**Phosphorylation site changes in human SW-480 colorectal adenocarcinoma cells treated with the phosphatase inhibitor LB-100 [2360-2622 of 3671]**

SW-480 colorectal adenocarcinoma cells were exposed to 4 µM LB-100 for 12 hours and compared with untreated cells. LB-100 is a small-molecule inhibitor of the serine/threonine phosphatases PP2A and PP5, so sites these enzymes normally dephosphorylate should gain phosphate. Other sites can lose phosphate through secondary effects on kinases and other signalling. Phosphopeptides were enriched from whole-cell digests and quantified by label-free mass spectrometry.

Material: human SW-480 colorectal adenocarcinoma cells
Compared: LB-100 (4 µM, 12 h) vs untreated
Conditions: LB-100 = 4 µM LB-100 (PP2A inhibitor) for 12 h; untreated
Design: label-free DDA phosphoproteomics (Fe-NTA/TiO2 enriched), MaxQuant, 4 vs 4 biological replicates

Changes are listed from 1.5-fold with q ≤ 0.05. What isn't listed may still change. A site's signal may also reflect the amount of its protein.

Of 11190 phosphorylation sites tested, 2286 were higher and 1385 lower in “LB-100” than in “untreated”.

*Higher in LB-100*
MDC1 S453 (Mediator of DNA damage checkpoint protein 1) [Q14676]: 2.2×, 4/4 agree; TAGLN2 S163 (Transgelin-2) [P37802]: 2.2×, 4/4 agree; CUL4A S10 (Cullin-4A) [Q13619]: 2.2×, 4/4 agree; PHF14 S835 (PHD finger protein 14) [O94880]: 2.2×, 4/4 agree; HNRNPA3 S116 (Heterogeneous nuclear ribonucleoprotein A3) [P51991]: 2.2×, 4/4 agree; PLEC S1732 (Plectin) [Q15149]: 2.2×, 4/4 agree; BET1L S37 (BET1-like protein) [Q9NYM9]: 2.2×, 3/3 agree; KIF14 S1200 (Kinesin-like protein KIF14) [Q15058]: 2.2×, 4/4 agree; CSPP1 S901 (Centrosome and spindle pole-associated protein 1) [Q1MSJ5]: 2.2×, 4/4 agree; RIF1 S1693 (Telomere-associated protein RIF1) [Q5UIP0]: 2.2×, 4/4 agree; GATAD2A S548 (Transcriptional repressor p66-alpha) [Q86YP4]: 2.2×, 4/4 agree; RREB1 S175 (Ras-responsive element-binding protein 1) [Q92766]: 2.2×, 4/4 agree; CENPF T1541 (Centromere protein F) [P49454]: 2.2×, 3/3 agree; FAM83H S844 (Protein FAM83H) [Q6ZRV2]: 2.2×, 4/4 agree; CENPO S35 (Centromere protein O) [Q9BU64]: 2.2×, 4/4 agree; ANP32A S27 (Acidic leucine-rich nuclear phosphoprotein 32 family member A) [P39687]: 2.2×, 4/4 agree; ZC3H11B/ZC3H11A S759 (Zinc finger CCCH domain-containing protein 11B) [A0A1B0GTU1]: 2.2×, 4/4 agree; AHNAK2 S280 (Protein AHNAK2) [Q8IVF2]: 2.2×, 4/4 agree; ITPKA S180 (Inositol-trisphosphate 3-kinase A) [P23677]: 2.2×, 4/4 agree; NUP50 S221 (Nuclear pore complex protein Nup50) [Q9UKX7]: 2.2×, 4/4 agree; SH2B3 S150 (SH2B adapter protein 3) [Q9UQQ2]: 2.2×, 4/4 agree; TRIP12 S12 (E3 ubiquitin-protein ligase TRIP12) [Q14669]: 2.2×, 3/3 agree; UTP14A S569 (U3 small nucleolar RNA-associated protein 14 homolog A) [Q9BVJ6]: 2.2×, 4/4 agree; LIG3 S912 (DNA ligase 3) [P49916]: 2.2×, 4/4 agree.
XRCC6 S477 (X-ray repair cross-complementing protein 6) [P12956]: 2.2×, 4/4 agree; OSBPL6 S9 (Oxysterol-binding protein-related protein 6) [Q9BZF3]: 2.2×, 4/4 agree; EHBP1L1 S310 (EH domain-binding protein 1-like protein 1) [Q8N3D4]: 2.2×, 4/4 agree; MYO15B T1993 (Unconventional myosin-XVB) [Q96JP2]: 2.2×, 4/4 agree; PRRC2C T2673 (Protein PRRC2C) [Q9Y520]: 2.2×, 4/4 agree; MARCKS S101 (Myristoylated alanine-rich C-kinase substrate) [P29966]: 2.2×, 4/4 agree; SENP2 S344 (Sentrin-specific protease 2) [Q9HC62]: 2.2×, 4/4 agree; MYCBP2 S3505 (E3 ubiquitin-protein ligase MYCBP2) [O75592]: 2.2×, 4/4 agree; ARHGEF2 S174 (Rho guanine nucleotide exchange factor 2) [Q92974]: 2.2×, 4/4 agree; SON S1076 (Protein SON) [P18583]: 2.2×, 4/4 agree; DIS3L2 S31 (DIS3-like exonuclease 2) [Q8IYB7]: 2.2×, 4/4 agree; OSBPL8 S120 (Oxysterol-binding protein-related protein 8) [Q9BZF1]: 2.2×, 4/4 agree; ASCC2 S713 (Activating signal cointegrator 1 complex subunit 2) [Q9H1I8]: 2.2×, 4/4 agree; KIF20A S825 (Kinesin-like protein KIF20A) [O95235]: 2.2×, 4/4 agree; RPS6 S236 (Small ribosomal subunit protein eS6) [P62753]: 2.2×, 4/4 agree; TNK1 S96 (Non-receptor tyrosine-protein kinase TNK1) [Q13470]: 2.2×, 4/4 agree; SARG S519 (Specifically androgen-regulated gene protein) [Q9BW04]: 2.2×, 4/4 agree; SRBD1 S964 (S1 RNA-binding domain-containing protein 1) [Q8N5C6]: 2.2×, 4/4 agree; DOCK7 S182 (Dedicator of cytokinesis protein 7) [Q96N67]: 2.2×, 4/4 agree; CTDSPL2 T86 (CTD small phosphatase-like protein 2) [Q05D32]: 2.2×, 4/4 agree; EP400 T2813 (E1A-binding protein p400) [Q96L91]: 2.2×, 4/4 agree; ANLN S323 (Anillin) [Q9NQW6]: 2.2×, 4/4 agree; CDC20 T106 (Cell division cycle protein 20 homolog) [Q12834]: 2.2×, 4/4 agree; BLTP3A S988 (Bridge-like lipid transfer protein family member 3A) [Q6BDS2]: 2.2×, 4/4 agree.
EIF3J T109 (Eukaryotic translation initiation factor 3 subunit J) [O75822]: 2.2×, 4/4 agree; LEMD3 S187 (Inner nuclear membrane protein Man1) [Q9Y2U8]: 2.2×, 3/3 agree; GPHN S270 (Gephyrin) [Q9NQX3]: 2.2×, 2/2 agree; EIF2S2 S13 (Eukaryotic translation initiation factor 2 subunit 2) [P20042]: 2.2×, 4/4 agree; CARMIL2 S1120 (Capping protein, Arp2/3 and myosin-I linker protein 2) [Q6F5E8]: 2.2×, 4/4 agree; PDCD4 S457 (Programmed cell death protein 4) [Q53EL6]: 2.2×, 4/4 agree; TRIM29 S12 (Tripartite motif-containing protein 29) [Q14134]: 2.2×, 4/4 agree; EP400 S1547 (E1A-binding protein p400) [Q96L91]: 2.2×, 4/4 agree; ANKZF1 S361 (tRNA endonuclease ANKZF1) [Q9H8Y5]: 2.2×, 3/3 agree; LSR S401 (Lipolysis-stimulated lipoprotein receptor) [Q86X29]: 2.2×, 4/4 agree; ACIN1 S714 (Apoptotic chromatin condensation inducer in the nucleus) [Q9UKV3]: 2.2×, 4/4 agree; ANKRD39 S153 (Ankyrin repeat domain-containing protein 39) [Q53RE8]: 2.2×, 4/4 agree; MKI67 T1869 (Proliferation marker protein Ki-67) [P46013]: 2.2×, 4/4 agree; CFDP1 S250 (Craniofacial development protein 1) [Q9UEE9]: 2.2×, 4/4 agree; HAUS6 T823 (HAUS augmin-like complex subunit 6) [Q7Z4H7]: 2.2×, 4/4 agree; CDC25C T48 (M-phase inducer phosphatase 3) [P30307]: 2.2×, 3/3 agree; FAM83H S647 (Protein FAM83H) [Q6ZRV2]: 2.2×, 4/4 agree; COG5 S197 (Conserved oligomeric Golgi complex subunit 5) [Q9UP83]: 2.2×, 4/4 agree; HAUS6 S507 (HAUS augmin-like complex subunit 6) [Q7Z4H7]: 2.2×, 4/4 agree; OXR1 S452 (Oxidation resistance protein 1) [Q8N573]: 2.2×, 3/3 agree; SEC61B S49 (Protein transport protein Sec61 subunit beta) [P60468]: 2.2×, 2/2 agree; SORBS1 S472 (Sorbin and SH3 domain-containing protein 1) [Q9BX66]: 2.2×, 4/4 agree; RIF1 S401 and/or T409 (Telomere-associated protein RIF1) [Q5UIP0]: 2.2×, 4/4 agree; FAM83H S1003 (Protein FAM83H) [Q6ZRV2]: 2.2×, 4/4 agree.
ELL T180 (RNA polymerase II elongation factor ELL) [P55199]: 2.2×, 4/4 agree; RBMS2 S106 (RNA-binding motif, single-stranded-interacting protein 2) [Q15434]: 2.2×, 4/4 agree; PPP1R7 S37 (Protein phosphatase 1 regulatory subunit 7) [Q15435]: 2.2×, 3/3 agree; RPL3 S13 (Large ribosomal subunit protein uL3) [P39023]: 2.2×, 4/4 agree; CEP85 S17 (Centrosomal protein of 85 kDa) [Q6P2H3]: 2.2×, 4/4 agree; PAICS T238 (Bifunctional phosphoribosylaminoimidazole carboxylase/phosphoribosylaminoimidazole succinocarboxamide synthetase) [P22234]: 2.2×, 4/4 agree; ORC2 T116 (Origin recognition complex subunit 2) [Q13416]: 2.2×, 4/4 agree; DEK S51 (Protein DEK) [P35659]: 2.2×, 4/4 agree; FANCI T406 (Fanconi anemia group I protein) [Q9NVI1]: 2.2×, 2/2 agree; SUPT5H T806 (Transcription elongation factor SPT5) [O00267]: 2.2×, 4/4 agree; IQGAP3 T1426 (Ras GTPase-activating-like protein IQGAP3) [Q86VI3]: 2.2×, 3/3 agree; PPFIBP1 S571 (Liprin-beta-1) [Q86W92]: 2.2×, 2/2 agree; MDC1 S1400 (Mediator of DNA damage checkpoint protein 1) [Q14676]: 2.2×, 4/4 agree; NAP1L4 S5 (Nucleosome assembly protein 1-like 4) [Q99733]: 2.2×, 4/4 agree; LUZP1 S932 (Leucine zipper protein 1) [Q86V48]: 2.2×, 4/4 agree; KRT8 S43 (Keratin, type II cytoskeletal 8) [P05787]: 2.2×, 4/4 agree; SYNRG S580 (Synergin gamma) [Q9UMZ2]: 2.2×, 4/4 agree; PARD3 S221 (Partitioning defective 3 homolog) [Q8TEW0]: 2.1×, 3/3 agree; VAMP2/VAMP3 S61 (Vesicle-associated membrane protein 2) [P63027]: 2.1×, 4/4 agree; KDM1B S13 (Lysine-specific histone demethylase 2) [Q8NB78]: 2.1×, 3/3 agree; STK10 T952 (Serine/threonine-protein kinase 10) [O94804]: 2.1×, 4/4 agree; F2RL1 S384 (Proteinase-activated receptor 2) [P55085]: 2.1×, 3/3 agree; DLG1 S571 (Disks large homolog 1) [Q12959]: 2.1×, 4/4 agree; MKI67 T1139 (Proliferation marker protein Ki-67) [P46013]: 2.1×, 3/3 agree.
ACIN1 T254 (Apoptotic chromatin condensation inducer in the nucleus) [Q9UKV3]: 2.1×, 4/4 agree; ZNF638 T1851 (Zinc finger protein 638) [Q14966]: 2.1×, 3/3 agree; AKAP1 S592 (A-kinase anchor protein 1, mitochondrial) [Q92667]: 2.1×, 3/3 agree; ARL6IP6 T19 (ADP-ribosylation factor-like protein 6-interacting protein 6) [Q8N6S5]: 2.1×, 4/4 agree; EHMT1 S435 (Histone-lysine N-methyltransferase EHMT1) [Q9H9B1]: 2.1×, 4/4 agree; TTC4 S51 (Tetratricopeptide repeat protein 4) [O95801]: 2.1×, 2/2 agree; MPRIP S891 (Myosin phosphatase Rho-interacting protein) [Q6WCQ1]: 2.1×, 4/4 agree; HMGCS1 S495 (Hydroxymethylglutaryl-CoA synthase, cytoplasmic) [Q01581]: 2.1×, 4/4 agree; SIK2 S379 (Serine/threonine-protein kinase SIK2) [Q9H0K1]: 2.1×, 4/4 agree; MKI67 S1937 (Proliferation marker protein Ki-67) [P46013]: 2.1×, 4/4 agree; NFXL1 S65 (NF-X1-type zinc finger protein NFXL1) [Q6ZNB6]: 2.1×, 4/4 agree; SRSF10 T92 (Serine/arginine-rich splicing factor 10) [O75494]: 2.1×, 4/4 agree; CARD11 S925 (Caspase recruitment domain-containing protein 11) [Q9BXL7]: 2.1×, 4/4 agree; DBN1 T346 (Drebrin) [Q16643]: 2.1×, 4/4 agree; NUP214 T1156 (Nuclear pore complex protein Nup214) [P35658]: 2.1×, 3/3 agree; RIOK3 T150 (Serine/threonine-protein kinase RIO3) [O14730]: 2.1×, 4/4 agree; TNKS1BP1 S221 (182 kDa tankyrase-1-binding protein) [Q9C0C2]: 2.1×, 4/4 agree; PPP1R12A S507 (Protein phosphatase 1 regulatory subunit 12A) [O14974]: 2.1×, 4/4 agree; NBR1 S656 (Next to BRCA1 gene 1 protein) [Q14596]: 2.1×, 3/3 agree; BAIAP2 S325 (BAR/IMD domain-containing adapter protein 2) [Q9UQB8]: 2.1×, 3/3 agree; RSRC2 S104 (Arginine/serine-rich coiled-coil protein 2) [Q7L4I2]: 2.1×, 2/2 agree; RANBP1 T13 (Ran-specific GTPase-activating protein) [P43487]: 2.1×, 4/4 agree; AFAP1L2 S767 (Actin filament-associated protein 1-like 2) [Q8N4X5]: 2.1×, 4/4 agree; NCL S580 (Nucleolin) [P19338]: 2.1×, 4/4 agree.
PALLD S893 (Palladin) [Q8WX93]: 2.1×, 4/4 agree; PDAP1 S170 (28 kDa heat- and acid-stable phosphoprotein) [Q13442]: 2.1×, 2/2 agree; NDE1 S211 (Nuclear distribution protein nudE homolog 1) [Q9NXR1]: 2.1×, 4/4 agree; RPL7L1 S63 (Ribosomal protein uL30-like) [Q6DKI1]: 2.1×, 4/4 agree; RALGAPA2 S820 and/or S821 (Ral GTPase-activating protein subunit alpha-2) [Q2PPJ7]: 2.1×, 4/4 agree; CENPF S1324 (Centromere protein F) [P49454]: 2.1×, 4/4 agree; EML3 T881 (Echinoderm microtubule-associated protein-like 3) [Q32P44]: 2.1×, 4/4 agree; CENPE S2639 (Centromere-associated protein E) [Q02224]: 2.1×, 4/4 agree; KIF14 T277 (Kinesin-like protein KIF14) [Q15058]: 2.1×, 4/4 agree; TRIM47 S588 (E3 ubiquitin-protein ligase TRIM47) [Q96LD4]: 2.1×, 4/4 agree; ZHX3 S604 (Zinc fingers and homeoboxes protein 3) [Q9H4I2]: 2.1×, 2/2 agree.

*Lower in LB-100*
LIN37 S135 (Protein lin-37 homolog) [Q96GY3]: 1.6×, 4/4 agree; KIAA1671 S1224 (Uncharacterized protein KIAA1671) [Q9BY89]: 1.6×, 4/4 agree; ADCY6 S576 (Adenylate cyclase type 6) [O43306]: 1.6×, 3/3 agree; KDM5A S204 (Lysine-specific demethylase 5A) [P29375]: 1.6×, 3/3 agree; ARFGAP1 S246 (ADP-ribosylation factor GTPase-activating protein 1) [Q8N6T3]: 1.6×, 4/4 agree; MSL1 S442 (Male-specific lethal 1 homolog) [Q68DK7]: 1.6×, 4/4 agree; TP53BP1 S552 (TP53-binding protein 1) [Q12888]: 1.6×, 4/4 agree; SRRM2 S454 (Serine/arginine repetitive matrix protein 2) [Q9UQ35]: 1.6×, 4/4 agree; ZBTB33 S237 (Transcriptional regulator Kaiso) [Q86T24]: 1.6×, 4/4 agree; GRWD1 S119 (Glutamate-rich WD repeat-containing protein 1) [Q9BQ67]: 1.6×, 4/4 agree; ZC3H13 S318 (Zinc finger CCCH domain-containing protein 13) [Q5T200]: 1.6×, 4/4 agree; PLEKHA4 S559 (Pleckstrin homology domain-containing family A member 4) [Q9H4M7]: 1.6×, 4/4 agree; DNAJB6 S277 (DnaJ homolog subfamily B member 6) [O75190]: 1.6×, 4/4 agree; MAGI3 S1255 and/or S1257 (Membrane-associated guanylate kinase, WW and PDZ domain-containing protein 3) [Q5TCQ9]: 1.6×, 2/2 agree; SRRM2 S1099 (Serine/arginine repetitive matrix protein 2) [Q9UQ35]: 1.6×, 4/4 agree; MED13 T326 and/or T329 (Mediator of RNA polymerase II transcription subunit 13) [Q9UHV7]: 1.6×, 4/4 agree; AFDN S1173 (Afadin) [P55196]: 1.6×, 4/4 agree; ZNF687 S1057 (Zinc finger protein 687) [Q8N1G0]: 1.6×, 4/4 agree; CHAMP1 S386 (Chromosome alignment-maintaining phosphoprotein 1) [Q96JM3]: 1.6×, 4/4 agree; ZNF579 S483 (Zinc finger protein 579) [Q8NAF0]: 1.6×, 4/4 agree; SRSF1 S201 (Serine/arginine-rich splicing factor 1) [Q07955]: 1.6×, 4/4 agree.
HASPIN S147 (Serine/threonine-protein kinase haspin) [Q8TF76]: 1.6×, 4/4 agree; XPC S883 and/or S884 (DNA repair protein complementing XP-C cells) [Q01831]: 1.6×, 4/4 agree; HNRNPU S4 (Heterogeneous nuclear ribonucleoprotein U) [Q00839]: 1.6×, 4/4 agree; SETD2 S624 (Histone-lysine N-methyltransferase SETD2) [Q9BYW2]: 1.6×, 4/4 agree; TP53BP1 S1101 (TP53-binding protein 1) [Q12888]: 1.6×, 4/4 agree; RBM12B T640 (RNA-binding protein 12B) [Q8IXT5]: 1.6×, 4/4 agree; SLC20A2 S256 (Sodium-dependent phosphate transporter 2) [Q08357]: 1.6×, 4/4 agree; SNTB2 S95 (Beta-2-syntrophin) [Q13425]: 1.6×, 4/4 agree; CCNY S326 (Cyclin-Y) [Q8ND76]: 1.6×, 3/3 agree; TOR1AIP1 S215 (Torsin-1A-interacting protein 1) [Q5JTV8]: 1.6×, 4/4 agree; PARVA S4 (Alpha-parvin) [Q9NVD7]: 1.6×, 4/4 agree; EPS15L1 S255 (Epidermal growth factor receptor substrate 15-like 1) [Q9UBC2]: 1.6×, 4/4 agree; ZC3H13 T354 and/or S356 (Zinc finger CCCH domain-containing protein 13) [Q5T200]: 1.6×, 4/4 agree; ZC3H13 S370 (Zinc finger CCCH domain-containing protein 13) [Q5T200]: 1.6×, 4/4 agree; BICRA S1413 (BRD4-interacting chromatin-remodeling complex-associated protein) [Q9NZM4]: 1.6×, 4/4 agree; CENPC S177 (Centromere protein C) [Q03188]: 1.6×, 4/4 agree; TCF20 S1335 (Transcription factor 20) [Q9UGU0]: 1.6×, 3/3 agree; KDM2B S1031 (Lysine-specific demethylase 2B) [Q8NHM5]: 1.6×, 4/4 agree; SRRM2 T1003 (Serine/arginine repetitive matrix protein 2) [Q9UQ35]: 1.6×, 4/4 agree; OCLN T404 (Occludin) [Q16625]: 1.6×, 3/3 agree; SRRM2 S1179 (Serine/arginine repetitive matrix protein 2) [Q9UQ35]: 1.6×, 4/4 agree.
ADGRG2 S1010 (Adhesion G-protein coupled receptor G2) [Q8IZP9]: 1.6×, 4/4 agree; MIS18BP1 S690 (Mis18-binding protein 1) [Q6P0N0]: 1.6×, 4/4 agree; USP42 S754 (Ubiquitin carboxyl-terminal hydrolase 42) [Q9H9J4]: 1.6×, 4/4 agree; SUV39H2 S381 and/or S384 (Histone-lysine N-methyltransferase SUV39H2) [Q9H5I1]: 1.6×, 4/4 agree; RSF1 S1282 (Remodeling and spacing factor 1) [Q96T23]: 1.6×, 4/4 agree; AHNAK S5841 (Neuroblast differentiation-associated protein AHNAK) [Q09666]: 1.6×, 4/4 agree; HOXA3 S148 (Homeobox protein Hox-A3) [O43365]: 1.6×, 3/3 agree; SRRM2 S2020 and/or T2022 (Serine/arginine repetitive matrix protein 2) [Q9UQ35]: 1.6×, 4/4 agree; MED13 S890 (Mediator of RNA polymerase II transcription subunit 13) [Q9UHV7]: 1.6×, 4/4 agree; SENP6 S919 (Sentrin-specific protease 6) [Q9GZR1]: 1.6×, 4/4 agree; DNM1 S777 (Dynamin-1) [Q05193]: 1.6×, 3/3 agree; PIEZO1 S1646 (Piezo-type mechanosensitive ion channel component 1) [Q92508]: 1.6×, 4/4 agree; BRCA1 S395 and/or S398 (Breast cancer type 1 susceptibility protein) [P38398]: 1.6×, 4/4 agree; AFDN S1779 (Afadin) [P55196]: 1.6×, 4/4 agree; SRSF10 S133 (Serine/arginine-rich splicing factor 10) [O75494]: 1.6×, 4/4 agree; REXO1 S610 (RNA exonuclease 1 homolog) [Q8N1G1]: 1.6×, 4/4 agree; HTATSF1 S452 (17S U2 SnRNP complex component HTATSF1) [O43719]: 1.6×, 4/4 agree; SRRM2 S1727 and/or S1729 (Serine/arginine repetitive matrix protein 2) [Q9UQ35]: 1.6×, 4/4 agree; NUMA1 S169 (Nuclear mitotic apparatus protein 1) [Q14980]: 1.6×, 4/4 agree; THRAP3 S248 (Thyroid hormone receptor-associated protein 3) [Q9Y2W1]: 1.5×, 4/4 agree; TBC1D14 S688 (TBC1 domain family member 14) [Q9P2M4]: 1.5×, 3/3 agree.
CD99 S168 (CD99 antigen) [P14209]: 1.5×, 3/3 agree; SEC14L1 T234 (SEC14-like protein 1) [Q92503]: 1.5×, 4/4 agree; UTP18 S206 (U3 small nucleolar RNA-associated protein 18 homolog) [Q9Y5J1]: 1.5×, 4/4 agree; TMEM139 S155 (Transmembrane protein 139) [Q8IV31]: 1.5×, 4/4 agree; TOR1AIP1 T220 (Torsin-1A-interacting protein 1) [Q5JTV8]: 1.5×, 4/4 agree; SRSF10 S131 (Serine/arginine-rich splicing factor 10) [O75494]: 1.5×, 4/4 agree; SHROOM2 S177 (Protein Shroom2) [Q13796]: 1.5×, 3/3 agree; CDK12 S1083 (Cyclin-dependent kinase 12) [Q9NYV4]: 1.5×, 4/4 agree; SRRM1 S715 (Serine/arginine repetitive matrix protein 1) [Q8IYB3]: 1.5×, 4/4 agree; ARHGEF11 S1458 (Rho guanine nucleotide exchange factor 11) [O15085]: 1.5×, 4/4 agree; SRRM2 S2398 (Serine/arginine repetitive matrix protein 2) [Q9UQ35]: 1.5×, 4/4 agree; RBM12B S638 (RNA-binding protein 12B) [Q8IXT5]: 1.5×, 4/4 agree; CLSPN S810 (Claspin) [Q9HAW4]: 1.5×, 4/4 agree; TMPO S67 (Lamina-associated polypeptide 2, isoform alpha) [P42166]: 1.5×, 4/4 agree; GATAD2A S107 (Transcriptional repressor p66-alpha) [Q86YP4]: 1.5×, 4/4 agree; HTATSF1 S642 (17S U2 SnRNP complex component HTATSF1) [O43719]: 1.5×, 4/4 agree; SRRM2 S1415 (Serine/arginine repetitive matrix protein 2) [Q9UQ35]: 1.5×, 4/4 agree; MYO18A S2007 (Unconventional myosin-XVIIIa) [Q92614]: 1.5×, 4/4 agree; DEK S303 (Protein DEK) [P35659]: 1.5×, 4/4 agree; SRRM2 S2032 (Serine/arginine repetitive matrix protein 2) [Q9UQ35]: 1.5×, 4/4 agree; NCOR1 S172 (Nuclear receptor corepressor 1) [O75376]: 1.5×, 4/4 agree.
CCDC86 S18 (Coiled-coil domain-containing protein 86) [Q9H6F5]: 1.5×, 4/4 agree; BOD1L1 S2779 (Biorientation of chromosomes in cell division protein 1-like 1) [Q8NFC6]: 1.5×, 4/4 agree; PHF2 S905 (Lysine-specific demethylase PHF2) [O75151]: 1.5×, 4/4 agree; ZBED4 S624 (Zinc finger BED domain-containing protein 4) [O75132]: 1.5×, 3/3 agree; CDK13 S397 (Cyclin-dependent kinase 13) [Q14004]: 1.5×, 4/4 agree; PNISR S290 (Arginine/serine-rich protein PNISR) [Q8TF01]: 1.5×, 4/4 agree; RBM15 S670 (RNA-binding protein 15) [Q96T37]: 1.5×, 4/4 agree; NIPBL S318 (Nipped-B-like protein) [Q6KC79]: 1.5×, 4/4 agree; SRRM1 S738 (Serine/arginine repetitive matrix protein 1) [Q8IYB3]: 1.5×, 4/4 agree; RSF1 S629 (Remodeling and spacing factor 1) [Q96T23]: 1.5×, 4/4 agree; RIF1 S782 (Telomere-associated protein RIF1) [Q5UIP0]: 1.5×, 4/4 agree; SUDS3 T49 (Sin3 histone deacetylase corepressor complex component SDS3) [Q9H7L9]: 1.5×, 4/4 agree; CHAMP1 S476 (Chromosome alignment-maintaining phosphoprotein 1) [Q96JM3]: 1.5×, 4/4 agree; ZFHX3 S1204 (Zinc finger homeobox protein 3) [Q15911]: 1.5×, 4/4 agree; CENPC S73 (Centromere protein C) [Q03188]: 1.5×, 4/4 agree; SPEN S1062 (Msx2-interacting protein) [Q96T58]: 1.5×, 4/4 agree; CDS1 S37 (Phosphatidate cytidylyltransferase 1) [Q92903]: 1.5×, 3/3 agree; SNW1 S232 (SNW domain-containing protein 1) [Q13573]: 1.5×, 4/4 agree; CRTC3 S329 (CREB-regulated transcription coactivator 3) [Q6UUV7]: 1.5×, 4/4 agree; PKP2 S251 (Plakophilin-2) [Q99959]: 1.5×, 4/4 agree; SYNRG S935 (Synergin gamma) [Q9UMZ2]: 1.5×, 4/4 agree.
ADNP S921 (Activity-dependent neuroprotector homeobox protein) [Q9H2P0]: 1.5×, 4/4 agree; NCOR2 S2194 (Nuclear receptor corepressor 2) [Q9Y618]: 1.5×, 4/4 agree; PHRF1 S915 (PHD and RING finger domain-containing protein 1) [Q9P1Y6]: 1.5×, 4/4 agree; KMT2A S2098 (Histone-lysine N-methyltransferase 2A) [Q03164]: 1.5×, 4/4 agree; ATXN2 S772 (Ataxin-2) [Q99700]: 1.5×, 3/3 agree; ZKSCAN5 S335 (Zinc finger protein with KRAB and SCAN domains 5) [Q9Y2L8]: 1.5×, 4/4 agree; INTS1 S104 (Integrator complex subunit 1) [Q8N201]: 1.5×, 3/3 agree; MLF2 S238 (Myeloid leukemia factor 2) [Q15773]: 1.5×, 4/4 agree; SRRM2 S295 (Serine/arginine repetitive matrix protein 2) [Q9UQ35]: 1.5×, 4/4 agree; NCBP3 S415 (Nuclear cap-binding protein subunit 3) [Q53F19]: 1.5×, 4/4 agree; NUP98 S888 (Nuclear pore complex protein Nup98-Nup96) [P52948]: 1.5×, 4/4 agree; AHNAK S3362 (Neuroblast differentiation-associated protein AHNAK) [Q09666]: 1.5×, 3/3 agree; CEP350 S2115 (Centrosome-associated protein 350) [Q5VT06]: 1.5×, 4/4 agree; RBM15B S109 (Putative RNA-binding protein 15B) [Q8NDT2]: 1.5×, 4/4 agree; BYSL S98 (Bystin) [Q13895]: 1.5×, 4/4 agree; CLASRP S456 (CLK4-associating serine/arginine rich protein) [Q8N2M8]: 1.5×, 4/4 agree; SRRM1 S429 (Serine/arginine repetitive matrix protein 1) [Q8IYB3]: 1.5×, 4/4 agree; EFR3A S694 (Protein EFR3 homolog A) [Q14156]: 1.5×, 4/4 agree; HACD3 S114 (Very-long-chain (3R)-3-hydroxyacyl-CoA dehydratase 3) [Q9P035]: 1.5×, 4/4 agree; SRRM2 S857 (Serine/arginine repetitive matrix protein 2) [Q9UQ35]: 1.5×, 4/4 agree; NCOR2 S956 (Nuclear receptor corepressor 2) [Q9Y618]: 1.5×, 4/4 agree.
SRRM1 S628 (Serine/arginine repetitive matrix protein 1) [Q8IYB3]: 1.5×, 4/4 agree; MPHOSPH8 S85 (M-phase phosphoprotein 8) [Q99549]: 1.5×, 4/4 agree; PML S403 (Protein PML) [P29590]: 1.5×, 4/4 agree; DHX16 S106 (Pre-mRNA-splicing factor ATP-dependent RNA helicase DHX16) [O60231]: 1.5×, 4/4 agree; SCAF11 S776 (Protein SCAF11) [Q99590]: 1.5×, 4/4 agree; NCOR2 T1383 (Nuclear receptor corepressor 2) [Q9Y618]: 1.5×, 4/4 agree.